Title: Bos taurus SEPTIN8 (Septin-8)

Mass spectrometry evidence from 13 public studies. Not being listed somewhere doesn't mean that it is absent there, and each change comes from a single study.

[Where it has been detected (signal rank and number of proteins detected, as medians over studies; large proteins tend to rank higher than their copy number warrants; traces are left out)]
- cerebral cortex | rank 340 of 1200 (1 study)
- sperm | rank 590 of 2500 (1 study)
- MDBK cells | rank 780 of 3100 (1 study)
- MDBK cells (Bos taurus with Caprine alphaherpesvirus 1) | rank 800 of 3100 (1 study)
- submandibular gland | rank 840 of 3100 (1 study)
- rumen epithelium | rank 1100 of 3000 (1 study)
- testis | rank 1300 of 4400 (1 study)
- arcuate nucleus | rank 1300 of 4300 (1 study)
- anterior pituitary | rank 1400 of 3800 (1 study)
- granulosa cells | rank 1600 of 4100 (1 study)
- kidney | rank 2300 of 5200 (1 study)

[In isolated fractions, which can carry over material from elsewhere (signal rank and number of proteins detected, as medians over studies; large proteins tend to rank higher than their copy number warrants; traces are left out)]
- ovarian cortex, decellularized extracellular matrix | rank 140 of 1900 (1 study)
- oviduct, decellularized extracellular matrix | rank 230 of 2500 (1 study)
- endometrium, decellularized extracellular matrix | rank 210 of 1900 (1 study)
- ovarian medulla, decellularized extracellular matrix | rank 230 of 2200 (1 study)
- rod outer segments, membranes | rank 610 of 2900 (1 study)

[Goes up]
- primary bovine myoblast lines derived from skeletal muscle and expanded in culture | conventional differentiation medium vs undifferentiated myoblasts in myoblast medium | 1.5× (n=2)